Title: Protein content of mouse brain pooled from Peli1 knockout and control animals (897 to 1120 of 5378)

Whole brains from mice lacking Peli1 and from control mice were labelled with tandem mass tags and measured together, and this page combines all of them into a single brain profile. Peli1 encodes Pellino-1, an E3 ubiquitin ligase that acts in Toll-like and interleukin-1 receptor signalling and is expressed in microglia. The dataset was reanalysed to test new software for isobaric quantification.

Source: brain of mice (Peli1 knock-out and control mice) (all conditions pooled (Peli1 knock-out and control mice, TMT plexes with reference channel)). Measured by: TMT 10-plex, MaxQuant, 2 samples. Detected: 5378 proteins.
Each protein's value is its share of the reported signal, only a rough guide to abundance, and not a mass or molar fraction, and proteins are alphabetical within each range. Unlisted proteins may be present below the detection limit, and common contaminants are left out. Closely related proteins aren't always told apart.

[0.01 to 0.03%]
- Aass [Q99K67]
- Abi1 [Q8CBW3]
- Acsf2 [Q8VCW8]
- Acsl1 [P41216]
- Adcy5 [P84309]
- Adh5 [P28474]
- Agap2 [Q3UHD9]
- Agk [Q9ESW4]
- Aldh9a1 [Q9JLJ2]
- Alg2 [Q9DBE8]
- Ampd2 [Q9DBT5]
- Apoo [Q9DCZ4]
- Arl6ip5 [Q8R5J9]
- Atad3a [Q925I1]
- Blmh [Q8R016]
- Bpnt1 [Q9Z0S1]
- Brk1 [Q91VR8]
- C3 [P01027]
- Cacna2d3 [Q9Z1L5]
- Camk4 [P08414]
- Capn2 [O08529]
- Caskin1 [Q6P9K8]
- Cbr3 [Q8K354]
- Cd47 [Q61735]
- Cdc37 [Q61081]
- Chmp4b [Q9D8B3]
- Clip1 [Q922J3]
- Copa [Q8CIE6]
- Copb1 [Q9JIF7]
- Cops2 [P61202]
- Crip2 [Q9DCT8]
- Ctnnd2 [O35927]
- Cul5 [Q9D5V5]
- Dctn3 [Q9Z0Y1]
- Ddt [O35215]
- Dhx15 [O35286]
- Dlg3 [P70175]
- Dmtn [Q9WV69]
- Dnaja1 [P63037]
- Dnajc11 [Q5U458]
- Dock3 [Q8CIQ7]
- Dusp3 [Q9D7X3]
- Eea1 [Q8BL66]
- Efr3b [Q6ZQ18]
- Ehd1 [Q9WVK4]
- Erbin [Q80TH2]
- Erlin2 [Q8BFZ9]
- Etfdh [Q921G7]
- Fahd2a [Q3TC72]
- Farsb [Q9WUA2]
- Flot2 [Q60634]
- Fxyd6 [Q9D164]
- G6pdx [Q00612]
- Gabarapl2 [P60521]
- Get3 [O54984]
- Gmps [Q3THK7]
- Gna13 [P27601]
- Gnal [Q8CGK7]
- Gnb5 [P62881]
- Gng13 [Q9JMF3]
- Gps1 [Q99LD4]
- Gpx4 [O70325]
- Grhpr [Q91Z53]
- Grk2 [Q99MK8]
- Grm2 [Q14BI2]
- Gspt1 [Q8R050]
- Hars1 [Q61035]
- Hdgfl3 [Q9JMG7]
- Hdhd2 [Q3UGR5]
- Hepacam [Q640R3]
- Hgs [Q99LI8]
- Hibch [Q8QZS1]
- Hnrnpab [Q99020]
- Hp1bp3 [Q3TEA8]
- Hpx [Q91X72]
- Hsd17b10 [O08756]
- Htt [P42859]
- Ipo7 [Q9EPL8]
- Itsn1 [Q9Z0R4]
- Kcna2 [P63141]
- Kctd16 [Q5DTY9]
- Khsrp [Q3U0V1]
- Kif1a [P33173]
- Klc1 [O88447]
- Lin7a [Q8JZS0]
- Lmnb2 [P21619]
- Lrrc7 [Q80TE7]
- Ly6h [Q9WUC3]
- Lypla2 [Q9WTL7]
- Maoa [Q64133]
- Mgll [O35678]
- Mpc2 [Q9D023]
- Mras [O08989]
- Mtatp8 [P03930]
- Mtnd5 [P03921]
- Mtpn [P62774]
- Nap1l1 [P28656]
- Nap1l4 [Q78ZA7]
- Naxd [Q9CZ42]
- Ndrg3 [Q9QYF9]
- Ndufb6 [Q3UIU2]
- Ndufb9 [Q9CQJ8]
- Nebl [Q9DC07]
- Nsfl1c [Q9CZ44]
- Nt5dc3 [Q3UHB1]
- Nudc [O35685]
- Oat [P29758]
- Oga [Q9EQQ9]
- Osbpl1a [Q91XL9]
- Pacs1 [Q8K212]
- Pacsin2 [Q9WVE8]
- Pafah1b2 [Q61206]
- Pcbp1 [P60335]
- Pcca [Q91ZA3]
- Pde1a [Q61481]
- Pgp [Q8CHP8]
- Pip4k2a [O70172]
- Por [P37040]
- Ppp2r5e [Q61151]
- Prkacb [P68181]
- Prkca [P20444]
- Prnp [P04925]
- Prrt2 [E9PUL5]
- Psma7 [Q9Z2U0]
- Psmb2 [Q9R1P3]
- Psmd11 [Q8BG32]
- Psph [Q99LS3]
- Ptms [Q9D0J8]
- Ptpn11 [P35235]
- Ptpn5 [P54830]
- Rab18 [P35293]
- Rab35 [Q6PHN9]
- Rabggta [Q9JHK4]
- Rad23b [P54728]
- Rap1gap [A2ALS5]
- Rapgef2 [Q8CHG7]
- Rapgef4 [Q9EQZ6]
- Rars1 [Q9D0I9]
- Rbmx [Q9WV02]
- Relch [Q148V7]
- Reps1 [O54916]
- Rogdi [Q3TDK6]
- Rpl10a [P53026]
- Rpl12 [P35979]
- Rpl21 [O09167]
- Rpl22 [P67984]
- Rpl23 [P62830]
- Rpl26 [P61255]
- Rpl9 [P51410]
- Rpn2 [Q9DBG6]
- Rps17 [P63276]
- Rps5 [P97461]
- Rps6 [P62754]
- Rrbp1 [Q99PL5]
- Sacm1l [Q9EP69]
- Scg2 [Q03517]
- Scn1a [A2APX8]
- Septin2 [P42208]
- Septin9 [Q80UG5]
- Serpina3k [P07759]
- Sh3gl1 [Q62419]
- Shank1 [D3YZU1]
- Shank3 [Q4ACU6]
- Slc25a33 [Q3TZX3]
- Snrpd1 [P62315]
- Snx12 [O70493]
- Snx6 [Q6P8X1]
- Spr [Q64105]
- Srgap3 [Q812A2]
- Srsf7 [Q8BL97]
- Stmn1 [P54227]
- Tars1 [Q9D0R2]
- Timm9 [Q9WV98]
- Trio [Q0KL02]
- Ttc7b [E9Q6P5]
- Ttyh1 [Q9D3A9]
- Twf2 [Q9Z0P5]
- Txnl1 [Q8CDN6]
- Ubr4 [A2AN08]
- Ubxn6 [Q99PL6]
- Uso1 [Q9Z1Z0]
- Usp7 [Q6A4J8]
- Vat1 [Q62465]
- Vps26b [Q8C0E2]
- Wars1 [P32921]

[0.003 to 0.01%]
- Ak3 [Q9WTP7]
- Bsg [P18572]
- Cdh2 [P15116]
- Cntnap2 [Q9CPW0]
- Ctsb [P10605]
- Cyb5b [Q9CQX2]
- Dpp3 [Q99KK7]
- Enpp6 [Q8BGN3]
- Frmd8 [Q3UFK8]
- Gak [Q99KY4]
- Gltp [Q9JL62]
- Grin2b [Q01097]
- Grm5 [Q3UVX5]
- Hebp1 [Q9R257]
- Hpcal1 [P62748]
- Inpp1 [P49442]
- Isoc2a [P85094]
- Lingo1 [Q9D1T0]
- Mat2a [Q3THS6]
- Mtch1 [Q791T5]
- Mtnd1 [P03888]
- Mtor [Q9JLN9]
- Mtx1 [P47802]
- Nampt [Q99KQ4]
- Ppib [P24369]
- Prpf8 [Q99PV0]
- Psmb3 [Q9R1P1]
- Psmc6 [P62334]
- Rab5c [P35278]
- Rpl13 [P47963]
- Rpl30 [P62889]
- Rtcb [Q99LF4]
- Slc6a17 [Q8BJI1]
- Strn [O55106]
- Tardbp [Q921F2]
- Tmed10 [Q9D1D4]
- Ube2o [Q6ZPJ3]
- Ubqln2 [Q9QZM0]
- Wbp2 [P97765]